Title: Xylose isomerase (LOC100804624), Glycine max

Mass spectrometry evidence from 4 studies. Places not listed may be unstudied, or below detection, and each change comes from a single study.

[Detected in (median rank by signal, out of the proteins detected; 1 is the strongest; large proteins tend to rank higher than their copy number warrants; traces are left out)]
root; #320 of 5500 (1 study)
radicle; #340 of 3100 (1 study)
tofu; #300 of 1300 (1 study)
seed; #730 of 3500 (1 study)
miso (microbial community with Glycine max); #470 of 1200 (1 study)